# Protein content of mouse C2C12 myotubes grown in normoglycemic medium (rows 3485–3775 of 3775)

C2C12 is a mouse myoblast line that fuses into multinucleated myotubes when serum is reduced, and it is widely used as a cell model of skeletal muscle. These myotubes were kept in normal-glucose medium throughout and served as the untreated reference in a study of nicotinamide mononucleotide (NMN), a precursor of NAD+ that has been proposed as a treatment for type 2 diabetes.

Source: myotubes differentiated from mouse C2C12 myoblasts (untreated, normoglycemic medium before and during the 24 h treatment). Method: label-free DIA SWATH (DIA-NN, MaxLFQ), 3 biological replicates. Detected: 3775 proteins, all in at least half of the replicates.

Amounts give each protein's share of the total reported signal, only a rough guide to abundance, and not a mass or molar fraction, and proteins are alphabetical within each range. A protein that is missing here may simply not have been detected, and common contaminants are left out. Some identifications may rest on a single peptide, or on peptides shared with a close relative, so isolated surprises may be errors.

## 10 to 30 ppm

- Abhd11
- Abhd16a
- Adcy7
- Agap3
- Akap1
- Akap8
- Akr1c13
- Ampd3
- Anapc2
- Anapc5
- Ank3
- Ankh
- Apaf1
- Apobec3
- Araf
- Armh3
- Armt1
- Ash2l
- Atg4b
- Aup1
- Bcs1l
- Bop1
- Brcc3
- Bri3bp
- Carmil1
- Carnmt1
- Casp12
- Ccdc50
- Ccnd3
- Ccny
- Ccs
- Cdc34
- Cdc40
- Cdc73
- Cdh15
- Cdk17
- Cdkn2aip
- Cebpz
- Cert1
- Cfb
- Chmp6
- Chmp7
- Chst14
- Chtf18
- Clip2
- Cobl
- Cog2
- Cog4
- Commd4
- Commd5
- Commd8
- Coq8b
- Creb1
- Cstf3
- Ctc1
- Ctdp1
- Cttnbp2nl
- Cwc15
- Cwc27
- Cyria
- Dctn5
- Dhrs3
- Dhrsx
- Dhx30
- Dhx32
- Dhx36
- Dnaaf5
- Dnajc19
- Dnmt1
- Dpagt1
- Dpf2
- Dysf
- Ebna1bp2
- Echdc2
- Ecsit
- Egln1
- Ehbp1
- Elmo2
- Enoph1
- Exoc6b
- Exoc8
- Exosc2
- Exosc4
- Fahd2
- Fbn1
- Fbxo3
- Fdx1
- Fer
- Fggy
- Fkbp14
- Fosl2
- Fundc1
- Fuom
- Galm
- Gda
- Gipc2
- Git2
- Golim4
- Gosr2
- Gpatch8
- Gpsm1
- Hax1
- Hdgfl2
- Heatr5a
- Helz2
- Hmbs
- Hmga2
- Hmgn5
- Htra1
- Ifi44l
- Ift27
- Ints14
- Itga6
- Kiaa2013
- Klc4
- Lig3
- Lpcat1
- Lpin3
- Lrba
- Lrch3
- Luc7l
- Man1a2
- Map1lc3a
- Map3k7
- Map4k5
- Marcksl1
- Mettl13
- Mff
- Mki67
- Mrpl15
- Mrpl20
- Mrpl23
- Mrpl24
- Mrpl47
- Mrpl51
- Mrps15
- Mrps7
- Msto1
- Mtmr6
- Mtnd4
- Myo9b
- Naa10
- Naa35
- Nabp2
- Nacc1
- Ndufaf7
- Nelfcd
- Nemf
- Nifk
- Nop9
- Notch2
- Nubpl
- Nudt14
- Nudt3
- Nufip2
- Oxr1
- P3h3
- Pacs1
- Pank4
- Papola
- Pcolce2
- Pdpk1
- Peg3
- Pgs1
- Phlda3
- Pip4k2b
- Pkn2
- Plscr3
- Pnpla8
- Pold1
- Ppp1r2
- Ppp1r9b
- Ppp2r1b
- Ppp4r2
- Psme4
- Psmg4
- Ptpn9
- Pwp1
- Pwp2
- Pyurf
- Qsox2
- Racgap1
- Ranbp9
- Rars2
- Rbm15
- Rbm26
- Rbm48
- Rbpms
- Rbsn
- Rfc1
- Rmdn1
- Rp2
- Rrp1
- Rrp9
- Rsc1a1
- Scfd2
- Sdf4
- Sec61a2
- Sec61g
- Selenoo
- Septin10
- Sh2b1
- Sh3bp1
- Slc12a9
- Slc1a4
- Slc25a17
- Slc25a51
- Slc38a2
- Slc9a1
- Smpd4
- Smyd5
- Snx33
- Spag7
- Spata5
- Spats2
- Sphk2
- Sqle
- Srpk1
- Srsf4
- Stag1
- Stag2
- Stambp
- Stx16
- Stx18
- Stx4
- Supv3l1
- Surf1
- Tanc1
- Tars2
- Tbc1d10a
- Tbc1d22a
- Tbc1d5
- Tbc1d9b
- Tbcel
- Tbrg4
- Tex10
- Thoc5
- Thumpd3
- Tia1
- Timm21
- Tmem126a
- Tmtc3
- Tnfaip2
- Top3b
- Tox4
- Tpst2
- Trappc9
- Ttc9
- Tyms
- Ubr1
- Uck2
- Uevld
- Utp15
- Vdr
- Vps18
- Vps50
- Wapl
- Washc4
- Wdr45
- Wipf1
- Xrcc1
- Xrn1
- Xxylt1
- Ylpm1
- Yrdc
- Zc3h14
- Znfx1
- Zwilch

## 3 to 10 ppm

- Acox3
- Adck5
- Aqp5
- Commd9
- Cox20
- Csgalnact1
- Cyp39a1
- Dcp1a
- Fadd
- Gabpa
- Gna13
- Heatr5b
- Heatr6
- Islr
- Maip1
- Nvl
- Osbpl2
- Scly
- Tex264
- Timp3
- Trip13
- Tspan31
- Usp18